Title: Large ribosomal subunit protein bL9 (rplI) in Cupriavidus metallidurans [Q1LLX1]

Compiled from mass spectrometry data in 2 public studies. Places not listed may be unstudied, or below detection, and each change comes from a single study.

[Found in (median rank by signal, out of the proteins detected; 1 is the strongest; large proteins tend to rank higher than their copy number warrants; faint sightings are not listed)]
• cultured cells — no. 250 of 1900 (2 studies, 82 to 420)

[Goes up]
• copper ions (2 days) vs untreated, in Cupriavidus metallidurans CH34 cells in mineral water: 2.1x (n=3)
• copper ions (3 days) vs untreated, in Cupriavidus metallidurans CH34 cells in mineral water: 2.4x (n=3)
• copper ions (4 days) vs untreated, in Cupriavidus metallidurans CH34 cells in mineral water: 3.4x (n=3)